Bos taurus NDRG3 (Protein NDRG3) [A7MB28]

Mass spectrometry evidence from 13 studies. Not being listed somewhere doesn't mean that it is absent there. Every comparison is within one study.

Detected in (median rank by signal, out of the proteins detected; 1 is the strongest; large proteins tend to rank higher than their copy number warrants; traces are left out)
- sperm	rank 690 of 1700 (3 studies, 630 to 860)
- myoblasts	rank 1600 of 4800 (1 study)
- corpus luteum	rank 1100 of 1700 (1 study)
- kidney	rank 2100 of 5200 (1 study)
- MDBK cells (Bos taurus with Caprine alphaherpesvirus 1)	rank 1600 of 3100 (1 study)
- granulosa cells	rank 1900 of 4100 (1 study)
- anterior pituitary	rank 1900 of 3800 (1 study)
- testis	rank 2100 of 4400 (1 study)
- MDBK cells	rank 1800 of 3100 (1 study)
- arcuate nucleus	rank 2200 of 4300 (1 study)

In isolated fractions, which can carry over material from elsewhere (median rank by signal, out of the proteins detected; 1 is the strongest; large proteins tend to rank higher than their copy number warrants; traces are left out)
- seminal plasma, extracellular vesicles	rank 340 of 1800 (1 study)
- rod outer segments, membranes	rank 750 of 2900 (1 study)

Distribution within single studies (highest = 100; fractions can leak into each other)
- ovarian medulla decellularized extracellular matrix 100, ovarian cortex decellularized extracellular matrix 96, oviduct decellularized extracellular matrix 31

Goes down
- primary bovine myoblast lines derived from skeletal muscle and expanded in culture | conventional differentiation medium vs undifferentiated myoblasts in myoblast medium | 1.5x (n=2)